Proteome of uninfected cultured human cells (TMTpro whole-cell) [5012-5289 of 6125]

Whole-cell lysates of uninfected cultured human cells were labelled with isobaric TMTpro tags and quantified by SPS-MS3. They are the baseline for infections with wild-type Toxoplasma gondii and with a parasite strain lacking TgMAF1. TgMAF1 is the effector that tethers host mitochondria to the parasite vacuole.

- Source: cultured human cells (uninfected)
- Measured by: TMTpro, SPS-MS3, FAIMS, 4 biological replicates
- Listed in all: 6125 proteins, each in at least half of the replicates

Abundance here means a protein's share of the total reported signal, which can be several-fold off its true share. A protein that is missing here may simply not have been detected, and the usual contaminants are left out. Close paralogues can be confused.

- TADA1 – Transcriptional adapter 1  7.6 ppm
- NECTIN3 – Nectin-3  7.6 ppm
- RLIM – E3 ubiquitin-protein ligase RLIM  7.6 ppm
- MIGA2 – Mitoguardin 2  7.6 ppm
- WDR83 – WD repeat domain-containing protein 83  7.6 ppm
- SEMA3C – Semaphorin-3C  7.6 ppm
- LRRC1 – Leucine-rich repeat-containing protein 1  7.6 ppm
- SPG7 – Mitochondrial inner membrane m-AAA protease component paraplegin  7.6 ppm
- BCR – Breakpoint cluster region protein  7.5 ppm
- MIER2 – Mesoderm induction early response protein 2  7.5 ppm
- TMEM185B/TMEM185A – Transmembrane protein 185B  7.5 ppm
- SHROOM3 – Protein Shroom3  7.5 ppm
- ARMT1 – Damage-control phosphatase ARMT1  7.5 ppm
- UBAP1 – Ubiquitin-associated protein 1  7.5 ppm
- TRABD2A – Metalloprotease TIKI1  7.5 ppm
- ZC3H10 – Zinc finger CCCH domain-containing protein 10  7.5 ppm
- ZNF574 – Zinc finger protein 574  7.5 ppm
- PPTC7 – Protein phosphatase PTC7 homolog  7.5 ppm
- MPI – Mannose-6-phosphate isomerase  7.5 ppm
- PHF1 – PHD finger protein 1  7.4 ppm
- SCAMP3 – Secretory carrier-associated membrane protein 3  7.4 ppm
- TNRC6A – Trinucleotide repeat-containing gene 6A protein  7.4 ppm
- WDR54 – WD repeat-containing protein 54  7.4 ppm
- CWC25 – Pre-mRNA-splicing factor CWC25 homolog  7.4 ppm
- OVCA2 – Esterase OVCA2  7.4 ppm
- ALKBH1 – Nucleic acid dioxygenase ALKBH1  7.3 ppm
- FNBP1 – Formin-binding protein 1  7.3 ppm
- SERPINB8 – Serpin B8  7.3 ppm
- TIGD2 – Tigger transposable element-derived protein 2  7.3 ppm
- DCAF8/PEX19 – DDB1- and CUL4-associated factor 8  7.3 ppm
- SMARCAD1 – SWI/SNF-related matrix-associated actin-dependent regulator of chromatin subfamily A containing DEAD/H box 1  7.3 ppm
- AMBRA1 – Activating molecule in BECN1-regulated autophagy protein 1  7.3 ppm
- BLOC1S1 – Biogenesis of lysosome-related organelles complex 1 subunit 1  7.3 ppm
- BRAT1 – Integrator complex assembly factor BRAT1  7.3 ppm
- ZSCAN12 – Zinc finger and SCAN domain-containing protein 12  7.3 ppm
- GMDS – GDP-mannose 4,6 dehydratase  7.3 ppm
- NDRG1 – Protein NDRG1  7.3 ppm
- SDHAF4 – Succinate dehydrogenase assembly factor 4, mitochondrial  7.3 ppm
- PMEPA1 – Protein TMEPAI  7.3 ppm
- MEX3A – RNA-binding protein MEX3A  7.3 ppm
- FADD – FAS-associated death domain protein  7.3 ppm
- ZMAT5 – Zinc finger matrin-type protein 5  7.3 ppm
- SPIN4 – Spindlin-4  7.3 ppm
- PLXNA1 – Plexin-A1  7.3 ppm
- MADD – MAP kinase-activating death domain protein  7.3 ppm
- SCAMP4 – Secretory carrier-associated membrane protein 4  7.2 ppm
- DMAC2L – ATP synthase subunit s, mitochondrial  7.2 ppm
- ATP7A – Copper-transporting ATPase 1  7.2 ppm
- MICALL1 – MICAL-like protein 1  7.2 ppm
- ACAD10 – Acyl-CoA dehydrogenase family member 10  7.2 ppm
- NUBPL – Iron-sulfur cluster transfer protein NUBPL  7.2 ppm
- RBM38/RBM24 – RNA-binding protein 38  7.2 ppm
- ARIH2 – E3 ubiquitin-protein ligase ARIH2  7.2 ppm
- TIPRL – TIP41-like protein  7.2 ppm
- PDK3 – [Pyruvate dehydrogenase (acetyl-transferring)] kinase isozyme 3, mitochondrial  7.2 ppm
- LZTS2 – Leucine zipper putative tumor suppressor 2  7.2 ppm
- LRP5 – Low-density lipoprotein receptor-related protein 5  7.2 ppm
- MRGBP – MRG/MORF4L-binding protein  7.2 ppm
- LYSMD3 – LysM and putative peptidoglycan-binding domain-containing protein 3  7.2 ppm
- ISCA2 – Iron-sulfur cluster assembly 2 homolog, mitochondrial  7.2 ppm
- COX7A2L – Cytochrome c oxidase subunit 7A2-like, mitochondrial  7.2 ppm
- RBM18 – Probable RNA-binding protein 18  7.2 ppm
- RABGAP1L – Rab GTPase-activating protein 1-like  7.2 ppm
- NT5DC3 – 5'-nucleotidase domain-containing protein 3  7.2 ppm
- RIOX2 – Ribosomal oxygenase 2  7.1 ppm
- SURF4 – Surfeit locus protein 4  7.1 ppm
- SARAF – Store-operated calcium entry-associated regulatory factor  7.1 ppm
- AFG2A – ATPase family gene 2 protein homolog A  7.1 ppm
- FPGS – Folylpolyglutamate synthase, mitochondrial  7.1 ppm
- DPCD – Protein DPCD  7.1 ppm
- ALKBH2 – DNA oxidative demethylase ALKBH2  7.1 ppm
- CEP57L1 – Centrosomal protein CEP57L1  7 ppm
- MUC13 – Mucin-13  7 ppm
- ZCRB1 – Zinc finger CCHC-type and RNA-binding motif-containing protein 1  7 ppm
- AAK1 – AP2-associated protein kinase 1  7 ppm
- PITPNC1 – Cytoplasmic phosphatidylinositol transfer protein 1  7 ppm
- ZNF131 – Zinc finger protein 131  7 ppm
- B4GALT7 – Beta-1,4-galactosyltransferase 7  7 ppm
- OBI1 – ORC ubiquitin ligase 1  7 ppm
- ESRRA – Steroid hormone receptor ERR1  7 ppm
- PCNX3 – Pecanex-like protein 3  7 ppm
- PRR14L – Protein PRR14L  7 ppm
- INPP4A – Inositol polyphosphate-4-phosphatase type I A  7 ppm
- CISD3 – CDGSH iron-sulfur domain-containing protein 3, mitochondrial  7 ppm
- RNF6 – E3 ubiquitin-protein ligase RNF6  7 ppm
- ANKS1A – Ankyrin repeat and SAM domain-containing protein 1A  6.9 ppm
- ANTKMT – Adenine nucleotide translocase lysine N-methyltransferase  6.9 ppm
- ZNF444 – Zinc finger protein 444  6.9 ppm
- RTEL1 – Regulator of telomere elongation helicase 1  6.9 ppm
- AGPAT1 – 1-acyl-sn-glycerol-3-phosphate acyltransferase alpha  6.9 ppm
- PCIF1 – mRNA (2'-O-methyladenosine-N(6)-)-methyltransferase  6.9 ppm
- CASP2 – Caspase-2  6.9 ppm
- CTU1 – Cytoplasmic tRNA 2-thiolation protein 1  6.9 ppm
- TCIRG1 – V-type proton ATPase 116 kDa subunit a 3  6.9 ppm
- PLCD3 – 1-phosphatidylinositol 4,5-bisphosphate phosphodiesterase delta-3  6.9 ppm
- CNNM3 – Metal transporter CNNM3  6.9 ppm
- MTRES1 – Mitochondrial transcription rescue factor 1  6.9 ppm
- TSC22D2 – TSC22 domain family protein 2  6.9 ppm
- EXOC3 – Exocyst complex component 3  6.9 ppm
- MYBL2 – Myb-related protein B  6.8 ppm
- SMARCAL1 – SWI/SNF-related matrix-associated actin-dependent regulator of chromatin subfamily A-like protein 1  6.8 ppm
- GPC5 – Glypican-5  6.8 ppm
- CENPO – Centromere protein O  6.8 ppm
- KDM5B – Lysine-specific demethylase 5B  6.8 ppm
- EEF1AKMT4/EEF1AKMT4-ECE2 – EEF1A lysine methyltransferase 4  6.8 ppm
- PEX5 – Peroxisomal targeting signal 1 receptor  6.8 ppm
- PDP2 – [Pyruvate dehydrogenase [acetyl-transferring]]-phosphatase 2, mitochondrial  6.8 ppm
- PDLIM2 – PDZ and LIM domain protein 2  6.7 ppm
- RAB32 – Ras-related protein Rab-32  6.7 ppm
- RASSF7 – Ras association domain-containing protein 7  6.7 ppm
- FASTKD3 – FAST kinase domain-containing protein 3, mitochondrial  6.7 ppm
- SMG7 – Nonsense-mediated mRNA decay factor SMG7  6.7 ppm
- USP37 – Ubiquitin carboxyl-terminal hydrolase 37  6.7 ppm
- RAB30 – Ras-related protein Rab-30  6.7 ppm
- FAM114A1 – Protein NOXP20  6.7 ppm
- NME4 – Nucleoside diphosphate kinase, mitochondrial  6.6 ppm
- PMM1 – Phosphomannomutase 1  6.6 ppm
- TIMM17B – Mitochondrial import inner membrane translocase subunit Tim17-B  6.6 ppm
- ULK1 – Serine/threonine-protein kinase ULK1  6.6 ppm
- SETD3 – Actin-histidine N-methyltransferase  6.6 ppm
- NAA25 – N-alpha-acetyltransferase 25, NatB auxiliary subunit  6.6 ppm
- CGN – Cingulin  6.6 ppm
- RXRA – Retinoic acid receptor RXR-alpha  6.5 ppm
- NTHL1 – Endonuclease III-like protein 1  6.5 ppm
- RTL8A – Retrotransposon Gag-like protein 8A  6.5 ppm
- TCEANC2 – Transcription elongation factor A N-terminal and central domain-containing protein 2  6.5 ppm
- AKAP10 – A-kinase anchor protein 10, mitochondrial  6.5 ppm
- VPS28 – Vacuolar protein sorting-associated protein 28 homolog  6.5 ppm
- ZNF770 – Zinc finger protein 770  6.5 ppm
- CEP43 – Centrosomal protein 43  6.5 ppm
- CYLD – Ubiquitin carboxyl-terminal hydrolase CYLD  6.5 ppm
- SNX7 – Sorting nexin-7  6.5 ppm
- CEP89 – Centrosomal protein of 89 kDa  6.5 ppm
- FUT11 – GDP-fucose protein O-fucosyltransferase 4  6.5 ppm
- TMEM134 – Transmembrane protein 134  6.5 ppm
- ZBTB41 – Zinc finger and BTB domain-containing protein 41  6.4 ppm
- TOP1MT – DNA topoisomerase I, mitochondrial  6.4 ppm
- WDR6 – tRNA (34-2'-O)-methyltransferase regulator WDR6  6.4 ppm
- TBCC – Tubulin-specific chaperone C  6.4 ppm
- MAP4K3 – Mitogen-activated protein kinase kinase kinase kinase 3  6.4 ppm
- ANAPC2 – Anaphase-promoting complex subunit 2  6.4 ppm
- RNF214 – RING finger protein 214  6.4 ppm
- ELP5 – Elongator complex protein 5  6.4 ppm
- ZWILCH – Protein zwilch homolog  6.4 ppm
- FBXO28 – F-box only protein 28  6.4 ppm
- SLC46A1 – Proton-coupled folate transporter  6.4 ppm
- ERCC6 – DNA excision repair protein ERCC-6  6.4 ppm
- LRRC41 – Leucine-rich repeat-containing protein 41  6.3 ppm
- SMTN – Smoothelin  6.3 ppm
- DHCR7 – 7-dehydrocholesterol reductase  6.3 ppm
- PALB2 – Partner and localizer of BRCA2  6.3 ppm
- SULF2 – Extracellular sulfatase Sulf-2  6.3 ppm
- SKA3 – Spindle and kinetochore-associated protein 3  6.3 ppm
- MACIR – Macrophage immunometabolism regulator  6.3 ppm
- TNS1 – Tensin-1  6.3 ppm
- ZFP64 – Zinc finger protein 64  6.3 ppm
- ARL1 – ADP-ribosylation factor-like protein 1  6.3 ppm
- TET2 – Methylcytosine dioxygenase TET2  6.3 ppm
- SNAPC3 – snRNA-activating protein complex subunit 3  6.3 ppm
- ELP4 – Elongator complex protein 4  6.3 ppm
- PPM1F – Protein phosphatase 1F  6.3 ppm
- NAXD – ATP-dependent (S)-NAD(P)H-hydrate dehydratase  6.3 ppm
- TEPSIN – AP-4 complex accessory subunit Tepsin  6.3 ppm
- MTMR4 – Phosphatidylinositol-3,5-bisphosphate 3-phosphatase MTMR4  6.2 ppm
- CDC42EP4 – Cdc42 effector protein 4  6.2 ppm
- MAPK8 – Mitogen-activated protein kinase 8  6.2 ppm
- AKT1S1 – Proline-rich AKT1 substrate 1  6.2 ppm
- PRPF39 – Pre-mRNA-processing factor 39  6.2 ppm
- MT2A/MT1X/MT1M/… – Metallothionein-2  6.2 ppm
- FMNL3 – Formin-like protein 3  6.2 ppm
- SNF8 – Vacuolar-sorting protein SNF8  6.2 ppm
- GPR180 – Integral membrane protein GPR180  6.2 ppm
- WASHC2A – WASH complex subunit 2A  6.2 ppm
- EMC9 – ER membrane protein complex subunit 9  6.2 ppm
- TMEM248 – Transmembrane protein 248  6.2 ppm
- PEF1 – Peflin  6.2 ppm
- MBP – Myelin basic protein  6.2 ppm
- GPAT3 – Glycerol-3-phosphate acyltransferase 3  6.2 ppm
- PRELID3B – PRELI domain containing protein 3B  6.1 ppm
- ATP5MJ – ATP synthase F(0) complex subunit j, mitochondrial  6.1 ppm
- SEMA4C – Semaphorin-4C  6.1 ppm
- LIN9 – Protein lin-9 homolog  6.1 ppm
- ENDOD1 – Endonuclease domain-containing 1 protein  6.1 ppm
- AGAP1 – Arf-GAP with GTPase, ANK repeat and PH domain-containing protein 1  6.1 ppm
- SLC5A4 – Probable glucose sensor protein SLC5A4  6.1 ppm
- FOSL1 – Fos-related antigen 1  6.1 ppm
- ATG16L1 – Autophagy-related protein 16-1  6.1 ppm
- SYVN1 – E3 ubiquitin-protein ligase synoviolin  6.1 ppm
- TRAIP – E3 ubiquitin-protein ligase TRAIP  6.1 ppm
- EXOC2 – Exocyst complex component 2  6.1 ppm
- ZDHHC2 – Palmitoyltransferase ZDHHC2  6.1 ppm
- CEP95 – Centrosomal protein of 95 kDa  6 ppm
- HPS6 – BLOC-2 complex member HPS6  6 ppm
- TRABD – TraB domain-containing protein  6 ppm
- PRSS21 – Testisin  6 ppm
- CRAMP1 – Protein cramped-like  6 ppm
- RHOC – Rho-related GTP-binding protein RhoC  6 ppm
- PIAS4 – E3 SUMO-protein ligase PIAS4  6 ppm
- ZFP30 – Zinc finger protein 30 homolog  6 ppm
- ZNF706 – Zinc finger protein 706  6 ppm
- FBXO11 – F-box only protein 11  6 ppm
- EXOC4 – Exocyst complex component 4  6 ppm
- DCAF6 – DDB1- and CUL4-associated factor 6  6 ppm
- UBXN2B – UBX domain-containing protein 2B  5.9 ppm
- NUB1 – NEDD8 ultimate buster 1  5.9 ppm
- ZC3HAV1L – Zinc finger CCCH-type antiviral protein 1-like  5.9 ppm
- POGK – Pogo transposable element with KRAB domain  5.9 ppm
- NUDT16 – U8 snoRNA-decapping enzyme  5.9 ppm
- ETV3 – ETS translocation variant 3  5.9 ppm
- FARP2 – FERM, ARH/RhoGEF and pleckstrin domain protein 2  5.9 ppm
- FBXO38 – F-box only protein 38  5.9 ppm
- COG7 – Conserved oligomeric Golgi complex subunit 7  5.9 ppm
- NCOA2 – Nuclear receptor coactivator 2  5.9 ppm
- CLK2 – Dual specificity protein kinase CLK2  5.9 ppm
- SEC11C – Signal peptidase complex catalytic subunit SEC11C  5.9 ppm
- APOBEC3B/APOBEC3D – DNA dC->dU-editing enzyme APOBEC-3B  5.9 ppm
- EHHADH – Peroxisomal bifunctional enzyme  5.8 ppm
- OGFOD1 – Prolyl 3-hydroxylase OGFOD1  5.8 ppm
- C11orf54 – Ester hydrolase C11orf54  5.8 ppm
- IL1RAP – Interleukin-1 receptor accessory protein  5.8 ppm
- METTL14 – N(6)-adenosine-methyltransferase non-catalytic subunit METTL14  5.8 ppm
- HINT3 – Adenosine 5'-monophosphoramidase HINT3  5.8 ppm
- PMS2 – Mismatch repair endonuclease PMS2  5.8 ppm
- SPATA20 – Spermatogenesis-associated protein 20  5.8 ppm
- DENND2B – DENN domain-containing protein 2B  5.8 ppm
- KLHL11 – Kelch-like protein 11  5.8 ppm
- CDK7 – Cyclin-dependent kinase 7  5.7 ppm
- ZNF407 – Zinc finger protein 407  5.7 ppm
- SMG1 – Serine/threonine-protein kinase SMG1  5.7 ppm
- AHRR – Aryl hydrocarbon receptor repressor  5.7 ppm
- PLD2 – Phospholipase D2  5.7 ppm
- TRMT10A – tRNA methyltransferase 10 homolog A  5.7 ppm
- SELENOK – Selenoprotein K  5.7 ppm
- KATNA1 – Katanin p60 ATPase-containing subunit A1  5.6 ppm
- CBARP – Voltage-dependent calcium channel beta subunit-associated regulatory protein  5.6 ppm
- ADIPOR1 – Adiponectin receptor protein 1  5.6 ppm
- TRIM2 – Tripartite motif-containing protein 2  5.6 ppm
- PEX10 – Peroxisome biogenesis factor 10  5.6 ppm
- EVL – Ena/VASP-like protein  5.6 ppm
- DERL1 – Derlin-1  5.6 ppm
- LYPLA2 – Acyl-protein thioesterase 2  5.6 ppm
- VPS13A – Intermembrane lipid transfer protein VPS13A  5.6 ppm
- BAK1 – Bcl-2 homologous antagonist/killer  5.6 ppm
- TSPYL2 – Testis-specific Y-encoded-like protein 2  5.6 ppm
- ZBTB10 – Zinc finger and BTB domain-containing protein 10  5.6 ppm
- EAPP – E2F-associated phosphoprotein  5.6 ppm
- E4F1 – Transcription factor E4F1  5.6 ppm
- CLMP – CXADR-like membrane protein  5.6 ppm
- ITGB5 – Integrin beta-5  5.6 ppm
- FURIN – Furin  5.6 ppm
- MTERF1 – Transcription termination factor 1, mitochondrial  5.6 ppm
- PPP1R12C – Protein phosphatase 1 regulatory subunit 12C  5.5 ppm
- MAVS – Mitochondrial antiviral-signaling protein  5.5 ppm
- MVB12A – Multivesicular body subunit 12A  5.5 ppm
- STXBP4 – Syntaxin-binding protein 4  5.5 ppm
- FSTL3 – Follistatin-related protein 3  5.5 ppm
- FER – Tyrosine-protein kinase Fer  5.5 ppm
- ACVR1B – Activin receptor type-1B  5.5 ppm
- RAPH1 – Ras-associated and pleckstrin homology domains-containing protein 1  5.5 ppm
- CENATAC – Centrosomal AT-AC splicing factor  5.5 ppm
- ACAD8 – Isobutyryl-CoA dehydrogenase, mitochondrial  5.5 ppm
- ST7/ST7L – Suppressor of tumorigenicity 7 protein  5.5 ppm
- NEDD1 – Protein NEDD1  5.5 ppm
- TRIML2 – Probable E3 ubiquitin-protein ligase TRIML2  5.5 ppm
- RRAGC/RRAGD – Ras-related GTP-binding protein C  5.5 ppm
- FRA10AC1 – Protein FRA10AC1  5.4 ppm
- RAPGEF2 – Rap guanine nucleotide exchange factor 2  5.4 ppm
- SNX30 – Sorting nexin-30  5.4 ppm
- AFF1 – AF4/FMR2 family member 1  5.4 ppm
- TMEM59 – Transmembrane protein 59  5.4 ppm
- CLCN4 – H(+)/Cl(-) exchange transporter 4  5.4 ppm
- NAGLU – Alpha-N-acetylglucosaminidase  5.4 ppm
- ID1 – DNA-binding protein inhibitor ID-1  5.4 ppm
- CYRIB/CYRIA – CYFIP-related Rac1 interactor B  5.4 ppm
- E2F7 – Transcription factor E2F7  5.4 ppm
- GIPC1 – PDZ domain-containing protein GIPC1  5.4 ppm
- DGCR8 – Microprocessor complex subunit DGCR8  5.4 ppm
- KLF2 – Krueppel-like factor 2  5.4 ppm